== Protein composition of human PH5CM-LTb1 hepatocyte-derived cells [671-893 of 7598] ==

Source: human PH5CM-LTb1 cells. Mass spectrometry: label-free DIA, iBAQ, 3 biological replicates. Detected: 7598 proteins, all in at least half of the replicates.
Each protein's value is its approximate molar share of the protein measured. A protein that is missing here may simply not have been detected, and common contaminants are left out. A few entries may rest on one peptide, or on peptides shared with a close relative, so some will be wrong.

671. Dynamin-2 (DNM2) [P50570] | 0.015%
672. Talin-1 (TLN1) [Q9Y490] | 0.015%
673. Inosine triphosphate pyrophosphatase (ITPA) [Q9BY32] | 0.015%
674. Protein-L-isoaspartate(D-aspartate) O-methyltransferase (PCMT1) [P22061] | 0.015%
675. DNA replication licensing factor MCM6 (MCM6) [Q14566] | 0.015%
676. Ubiquitin recognition factor in ER-associated degradation protein 1 (UFD1) [Q92890] | 0.015%
677. Dr1-associated corepressor (DRAP1) [Q14919] | 0.015%
678. Ras-related protein Rab-5C (RAB5C) [P51148] | 0.015%
679. N-acetylneuraminate-9-phosphate synthase (NANS) [Q9NR45] | 0.015%
680. Ribose-phosphate pyrophosphokinase 2 (PRPS2) [P11908] | 0.014%
681. Eukaryotic translation initiation factor 1A, X-chromosomal (EIF1AX) [P47813] | 0.014%
682. Coiled-coil domain-containing protein 124 (CCDC124) [Q96CT7] | 0.014%
683. Mitochondrial import receptor subunit TOM34 (TOMM34) [Q15785] | 0.014%
684. DNA replication licensing factor MCM2 (MCM2) [P49736] | 0.014%
685. Cytoplasmic dynein 1 heavy chain 1 (DYNC1H1) [Q14204] | 0.014%
686. DnaJ homolog subfamily C member 15 (DNAJC15) [Q9Y5T4] | 0.014%
687. cAMP-dependent protein kinase type I-alpha regulatory subunit (PRKAR1A) [P10644] | 0.014%
688. eIF5-mimic protein 2 (BZW1) [Q7L1Q6] | 0.014%
689. Replication factor C subunit 4 (RFC4) [P35249] | 0.014%
690. N-alpha-acetyltransferase 50 (NAA50) [Q9GZZ1] | 0.014%
691. Adenylosuccinate synthetase isozyme 2 (ADSS2) [P30520] | 0.014%
692. Charged multivesicular body protein 4b (CHMP4B) [Q9H444] | 0.014%
693. Septin-7 (SEPTIN7) [Q16181] | 0.014%
694. Dolichyl-diphosphooligosaccharide--protein glycosyltransferase subunit DAD1 (DAD1) [P61803] | 0.014%
695. Cytosol aminopeptidase (LAP3) [P28838] | 0.014%
696. E3 ubiquitin-protein ligase RBX1 (RBX1) [P62877] | 0.014%
697. Developmentally-regulated GTP-binding protein 1 (DRG1) [Q9Y295] | 0.014%
698. Non-selective voltage-gated ion channel VDAC3 (VDAC3) [Q9Y277] | 0.014%
699. Cytosolic non-specific dipeptidase (CNDP2) [Q96KP4] | 0.014%
700. Ras-related protein Rab-6A (RAB6A) [P20340] | 0.014%
701. Dihydrolipoyllysine-residue succinyltransferase component of 2-oxoglutarate dehydrogenase complex, mitochondrial (DLST) [P36957] | 0.014%
702. ATPase family AAA domain-containing protein 3A (ATAD3A) [Q9NVI7] | 0.014%
703. Prefoldin subunit 1 (PFDN1) [O60925] | 0.014%
704. Acyl-protein thioesterase 1 (LYPLA1) [O75608] | 0.014%
705. Tropomodulin-3 (TMOD3) [Q9NYL9] | 0.014%
706. Prefoldin subunit 2 (PFDN2) [Q9UHV9] | 0.014%
707. Coronin-1B (CORO1B) [Q9BR76] | 0.014%
708. 28S rRNA (cytosine(4447)-C(5))-methyltransferase (NOP2) [P46087] | 0.014%
709. Methylosome protein WDR77 (WDR77) [Q9BQA1] | 0.014%
710. DnaJ homolog subfamily A member 1 (DNAJA1) [P31689] | 0.014%
711. Leucine-rich repeat-containing protein 47 (LRRC47) [Q8N1G4] | 0.014%
712. Cyclin-dependent kinase inhibitor 2A (CDKN2A) [P42771] | 0.014%
713. Hepatoma-derived growth factor (HDGF) [P51858] | 0.014%
714. TAR DNA-binding protein 43 (TARDBP) [Q13148] | 0.014%
715. Aspartate--tRNA ligase, cytoplasmic (DARS1) [P14868] | 0.014%
716. UBX domain-containing protein 1 (UBXN1) [Q04323] | 0.014%
717. Casein kinase II subunit alpha (CSNK2A1) [P68400] | 0.014%
718. Annexin A7 (ANXA7) [P20073] | 0.014%
719. Bromodomain adjacent to zinc finger domain protein 1A (BAZ1A) [Q9NRL2] | 0.014%
720. D-dopachrome decarboxylase (DDT) [P30046] | 0.013%
721. Cullin-associated NEDD8-dissociated protein 1 (CAND1) [Q86VP6] | 0.013%
722. Small glutamine-rich tetratricopeptide repeat-containing protein alpha (SGTA) [O43765] | 0.013%
723. Palladin (PALLD) [Q8WX93] | 0.013%
724. Sulfide:quinone oxidoreductase, mitochondrial (SQOR) [Q9Y6N5] | 0.013%
725. Vigilin (HDLBP) [Q00341] | 0.013%
726. Ubiquitin thioesterase OTUB1 (OTUB1) [Q96FW1] | 0.013%
727. Glucosamine-6-phosphate deaminase 1 (GNPDA1) [P46926] | 0.013%
728. GTPase KRas (KRAS) [P01116] | 0.013%
729. Emerin (EMD) [P50402] | 0.013%
730. DNA topoisomerase 1 (TOP1) [P11387] | 0.013%
731. Nuclear migration protein nudC (NUDC) [Q9Y266] | 0.013%
732. Core-binding factor subunit beta (CBFB) [Q13951] | 0.013%
733. U6 snRNA-associated Sm-like protein LSm5 (LSM5) [Q9Y4Y9] | 0.013%
734. Mitochondrial import inner membrane translocase subunit TIM44 (TIMM44) [O43615] | 0.013%
735. Protein Dr1 (DR1) [Q01658] | 0.013%
736. Catenin alpha-1 (CTNNA1) [P35221] | 0.013%
737. Chromobox protein homolog 5 (CBX5) [P45973] | 0.013%
738. Acetyl-CoA acetyltransferase, mitochondrial (ACAT1) [P24752] | 0.013%
739. Cytochrome c oxidase subunit 6C (COX6C) [P09669] | 0.013%
740. Thioredoxin-like protein 1 (TXNL1) [O43396] | 0.013%
741. Vacuolar protein sorting-associated protein 26A (VPS26A) [O75436] | 0.013%
742. Reticulon-4 (RTN4) [Q9NQC3] | 0.013%
743. Protein canopy homolog 2 (CNPY2) [Q9Y2B0] | 0.013%
744. Guanine nucleotide-binding protein G(I)/G(S)/G(T) subunit beta-2 (GNB2) [P62879] | 0.013%
745. Sarcoplasmic/endoplasmic reticulum calcium ATPase 2 (ATP2A2) [P16615] | 0.013%
746. CTP synthase 1 (CTPS1) [P17812] | 0.013%
747. Unconventional myosin-Ic (MYO1C) [O00159] | 0.013%
748. GTP-binding protein Rheb (RHEB) [Q15382] | 0.013%
749. Cytoplasmic aconitate hydratase (ACO1) [P21399] | 0.013%
750. Splicing factor 3B subunit 1 (SF3B1) [O75533] | 0.013%
751. Ubiquitin-like protein 5 (UBL5) [Q9BZL1] | 0.013%
752. Glucosamine-6-phosphate deaminase 2 (GNPDA2) [Q8TDQ7] | 0.013%
753. Extended synaptotagmin-1 (ESYT1) [Q9BSJ8] | 0.013%
754. Chromatin accessibility complex protein 1 (CHRAC1) [Q9NRG0] | 0.013%
755. Actin-related protein 2/3 complex subunit 5 (ARPC5) [O15511] | 0.013%
756. Astrocytic phosphoprotein PEA-15 (PEA15) [Q15121] | 0.013%
757. Transportin-1 (TNPO1) [Q92973] | 0.013%
758. Apoptosis inhibitor 5 (API5) [Q9BZZ5] | 0.013%
759. RNA-binding protein EWS (EWSR1) [Q01844] | 0.013%
760. Sodium/potassium-transporting ATPase subunit beta-1 (ATP1B1) [P05026] | 0.013%
761. Apoptosis-inducing factor 1, mitochondrial (AIFM1) [O95831] | 0.013%
762. Protein phosphatase 1G (PPM1G) [O15355] | 0.013%
763. 26S proteasome non-ATPase regulatory subunit 3 (PSMD3) [O43242] | 0.013%
764. DNA-directed RNA polymerases I, II, and III subunit RPABC4 (POLR2K) [P53803] | 0.013%
765. Bifunctional glutamate/proline--tRNA ligase (EPRS1) [P07814] | 0.013%
766. Alcohol dehydrogenase class-3 (ADH5) [P11766] | 0.013%
767. YTH domain-containing family protein 3 (YTHDF3) [Q7Z739] | 0.013%
768. Tetratricopeptide repeat protein 1 (TTC1) [Q99614] | 0.012%
769. Splicing factor 3A subunit 3 (SF3A3) [Q12874] | 0.012%
770. DNA (cytosine-5)-methyltransferase 1 (DNMT1) [P26358] | 0.012%
771. NADH-cytochrome b5 reductase 3 (CYB5R3) [P00387] | 0.012%
772. Electron transfer flavoprotein subunit alpha, mitochondrial (ETFA) [P13804] | 0.012%
773. Methionine--tRNA ligase, cytoplasmic (MARS1) [P56192] | 0.012%
774. Gamma-glutamylcyclotransferase (GGCT) [O75223] | 0.012%
775. Ubiquitin carboxyl-terminal hydrolase 5 (USP5) [P45974] | 0.012%
776. Peptidyl-prolyl cis-trans isomerase FKBP2 (FKBP2) [P26885] | 0.012%
777. Transcription factor A, mitochondrial (TFAM) [Q00059] | 0.012%
778. Eukaryotic translation initiation factor 3 subunit L (EIF3L) [Q9Y262] | 0.012%
779. Heterochromatin protein 1-binding protein 3 (HP1BP3) [Q5SSJ5] | 0.012%
780. Na(+)/H(+) exchange regulatory cofactor NHE-RF1 (NHERF1) [O14745] | 0.012%
781. DNA damage-binding protein 1 (DDB1) [Q16531] | 0.012%
782. Ras-related protein Ral-B (RALB) [P11234] | 0.012%
783. Eukaryotic translation initiation factor 2A (EIF2A) [Q9BY44] | 0.012%
784. Uteroglobin (SCGB1A1) [P11684] | 0.012%
785. Syntaxin-binding protein 3 (STXBP3) [O00186] | 0.012%
786. DNA polymerase epsilon subunit 3 (POLE3) [Q9NRF9] | 0.012%
787. Tubulin-folding cofactor B (TBCB) [Q99426] | 0.012%
788. Small ribosomal subunit protein mS23 (MRPS23) [Q9Y3D9] | 0.012%
789. Adenylate kinase isoenzyme 1 (AK1) [P00568] | 0.012%
790. MYG1 exonuclease (MYG1) [Q9HB07] | 0.012%
791. Ubiquitin-conjugating enzyme E2 K (UBE2K) [P61086] | 0.012%
792. Importin-5 (IPO5) [O00410] | 0.012%
793. DnaJ homolog subfamily C member 8 (DNAJC8) [O75937] | 0.012%
794. HLA class I histocompatibility antigen, A alpha chain (HLA-A) [P04439] | 0.012%
795. Ras-related protein Rab-10 (RAB10) [P61026] | 0.012%
796. GMP synthase [glutamine-hydrolyzing] (GMPS) [P49915] | 0.012%
797. Heterogeneous nuclear ribonucleoprotein A0 (HNRNPA0) [Q13151] | 0.012%
798. Intercellular adhesion molecule 1 (ICAM1) [P05362] | 0.012%
799. Double-stranded RNA-binding protein Staufen homolog 1 (STAU1) [O95793] | 0.012%
800. FACT complex subunit SPT16 (SUPT16H) [Q9Y5B9] | 0.012%
801. mRNA turnover protein 4 homolog (MRTO4) [Q9UKD2] | 0.012%
802. Protein LYRIC (MTDH) [Q86UE4] | 0.012%
803. Peptidyl-prolyl cis-trans isomerase-like 1 (PPIL1) [Q9Y3C6] | 0.012%
804. Eukaryotic translation initiation factor 1 (EIF1) [P41567] | 0.012%
805. Splicing factor 3A subunit 1 (SF3A1) [Q15459] | 0.012%
806. Very long-chain specific acyl-CoA dehydrogenase, mitochondrial (ACADVL) [P49748] | 0.012%
807. Microtubule-associated protein 1 light chain 3 alpha (MAP1LC3A) [Q9H492] | 0.012%
808. Pyruvate dehydrogenase E1 component subunit beta, mitochondrial (PDHB) [P11177] | 0.012%
809. Heme-binding protein 1 (HEBP1) [Q9NRV9] | 0.012%
810. 26S proteasome non-ATPase regulatory subunit 4 (PSMD4) [P55036] | 0.012%
811. Ubiquitin-associated protein 2-like (UBAP2L) [Q14157] | 0.012%
812. Endophilin-A2 (SH3GL1) [Q99961] | 0.012%
813. Eukaryotic translation elongation factor 1 epsilon-1 (EEF1E1) [O43324] | 0.012%
814. Charged multivesicular body protein 5 (CHMP5) [Q9NZZ3] | 0.012%
815. MICOS complex subunit MIC19 (CHCHD3) [Q9NX63] | 0.011%
816. Polyglutamine-binding protein 1 (PQBP1) [O60828] | 0.011%
817. Heterogeneous nuclear ribonucleoprotein U-like protein 2 (HNRNPUL2) [Q1KMD3] | 0.011%
818. Cytochrome c1, heme protein, mitochondrial (CYC1) [P08574] | 0.011%
819. Hydroxyacyl-coenzyme A dehydrogenase, mitochondrial (HADH) [Q16836] | 0.011%
820. Platelet-activating factor acetylhydrolase IB subunit alpha2 (PAFAH1B2) [P68402] | 0.011%
821. Histone deacetylase complex subunit SAP18 (SAP18) [O00422] | 0.011%
822. Ribonucleoside-diphosphate reductase large subunit (RRM1) [P23921] | 0.011%
823. RNA-binding protein with multiple splicing (RBPMS) [Q93062] | 0.011%
824. Nucleolar protein 58 (NOP58) [Q9Y2X3] | 0.011%
825. Asparagine--tRNA ligase, cytoplasmic (NARS1) [O43776] | 0.011%
826. Protein RCC2 (RCC2) [Q9P258] | 0.011%
827. N-alpha-acetyltransferase 15, NatA auxiliary subunit (NAA15) [Q9BXJ9] | 0.011%
828. ATP-dependent DNA helicase Q1 (RECQL) [P46063] | 0.011%
829. CCN family member 1 (CCN1) [O00622] | 0.011%
830. Ras-related protein Rab-14 (RAB14) [P61106] | 0.011%
831. Glycogen phosphorylase, liver form (PYGL) [P06737] | 0.011%
832. Protein-glutamine gamma-glutamyltransferase 2 (TGM2) [P21980] | 0.011%
833. Cyclin-dependent kinase 2 (CDK2) [P24941] | 0.011%
834. RNA-binding protein 4B (RBM4B) [Q9BQ04] | 0.011%
835. Farnesyl pyrophosphate synthase (FDPS) [P14324] | 0.011%
836. Platelet-activating factor acetylhydrolase IB subunit beta (PAFAH1B1) [P43034] | 0.011%
837. Eukaryotic translation initiation factor 3 subunit K (EIF3K) [Q9UBQ5] | 0.011%
838. Acetyl-CoA acetyltransferase, cytosolic (ACAT2) [Q9BWD1] | 0.011%
839. S-adenosylhomocysteine hydrolase-like protein 1 (AHCYL1) [O43865] | 0.011%
840. Histone H1.3 (H1-3) [P16402] | 0.011%
841. Biliverdin reductase A (BLVRA) [P53004] | 0.011%
842. Phosphoribosylformylglycinamidine synthase (PFAS) [O15067] | 0.011%
843. Puromycin-sensitive aminopeptidase (NPEPPS) [P55786] | 0.011%
844. Reticulocalbin-1 (RCN1) [Q15293] | 0.011%
845. Vesicular integral-membrane protein VIP36 (LMAN2) [Q12907] | 0.011%
846. Chromatin target of PRMT1 protein (CHTOP) [Q9Y3Y2] | 0.011%
847. Eukaryotic translation initiation factor 4 gamma 2 (EIF4G2) [P78344] | 0.011%
848. Growth factor receptor-bound protein 2 (GRB2) [P62993] | 0.011%
849. Eukaryotic translation initiation factor 3 subunit D (EIF3D) [O15371] | 0.011%
850. Ubiquilin-1 (UBQLN1) [Q9UMX0] | 0.011%
851. Isocitrate dehydrogenase [NADP] cytoplasmic (IDH1) [O75874] | 0.011%
852. Elongation factor 1-alpha 2 (EEF1A2) [Q05639] | 0.011%
853. Endothelial differentiation-related factor 1 (EDF1) [O60869] | 0.011%
854. 26S proteasome non-ATPase regulatory subunit 7 (PSMD7) [P51665] | 0.011%
855. Uridine-cytidine kinase 2 (UCK2) [Q9BZX2] | 0.011%
856. Ataxin-2-like protein (ATXN2L) [Q8WWM7] | 0.011%
857. PC4 and SFRS1-interacting protein (PSIP1) [O75475] | 0.011%
858. Protein TFG (TFG) [Q92734] | 0.011%
859. CD166 antigen (ALCAM) [Q13740] | 0.011%
860. OCIA domain-containing protein 1 (OCIAD1) [Q9NX40] | 0.011%
861. Procollagen galactosyltransferase 1 (COLGALT1) [Q8NBJ5] | 0.011%
862. Ribosome-binding protein 1 (RRBP1) [Q9P2E9] | 0.011%
863. Membrane-associated progesterone receptor component 1 (PGRMC1) [O00264] | 0.011%
864. ADP/ATP translocase 3 (SLC25A6) [P12236] | 0.011%
865. Acidic leucine-rich nuclear phosphoprotein 32 family member E (ANP32E) [Q9BTT0] | 0.011%
866. rRNA 2'-O-methyltransferase fibrillarin (FBL) [P22087] | 0.01%
867. PDZ domain-containing protein GIPC1 (GIPC1) [O14908] | 0.01%
868. Importin-7 (IPO7) [O95373] | 0.01%
869. Guanine nucleotide exchange factor MSS4 (RABIF) [P47224] | 0.01%
870. Delta-1-pyrroline-5-carboxylate synthase (ALDH18A1) [P54886] | 0.01%
871. Insulin-like growth factor 2 mRNA-binding protein 1 (IGF2BP1) [Q9NZI8] | 0.01%
872. Alpha-aminoadipic semialdehyde dehydrogenase (ALDH7A1) [P49419] | 0.01%
873. AP-2 complex subunit beta (AP2B1) [P63010] | 0.01%
874. Medium-chain specific acyl-CoA dehydrogenase, mitochondrial (ACADM) [P11310] | 0.01%
875. Mitochondrial 2-oxoglutarate/malate carrier protein (SLC25A11) [Q02978] | 0.01%
876. Myoferlin (MYOF) [Q9NZM1] | 0.01%
877. Neutral cholesterol ester hydrolase 1 (NCEH1) [Q6PIU2] | 0.01%
878. PDZ and LIM domain protein 5 (PDLIM5) [Q96HC4] | 0.01%
879. Probable rRNA-processing protein EBP2 (EBNA1BP2) [Q99848] | 0.01%
880. 26S proteasome non-ATPase regulatory subunit 12 (PSMD12) [O00232] | 0.01%
881. Serine/threonine-protein kinase PAK 2 (PAK2) [Q13177] | 0.01%
882. Pinin (PNN) [Q9H307] | 0.01%
883. Small ribosomal subunit protein bS1m (MRPS28) [Q9Y2Q9] | 0.01%
884. Receptor expression-enhancing protein 5 (REEP5) [Q00765] | 0.01%
885. Methionine adenosyltransferase 2 subunit beta (MAT2B) [Q9NZL9] | 0.01%
886. Mitochondrial adenyl nucleotide antiporter SLC25A24 (SLC25A24) [Q6NUK1] | 0.01%
887. Annexin A4 (ANXA4) [P09525] | 0.01%
888. Translin (TSN) [Q15631] | 0.01%
889. COP9 signalosome complex subunit 1 (GPS1) [Q13098] | 0.01%
890. Cytochrome b-c1 complex subunit 2, mitochondrial (UQCRC2) [P22695] | 0.01%
891. Cold shock domain-containing protein E1 (CSDE1) [O75534] | 0.01%
892. Cytochrome c oxidase subunit NDUFA4 (NDUFA4) [O00483] | 0.01%
893. Probable ATP-dependent RNA helicase DDX6 (DDX6) [P26196] | 0.01%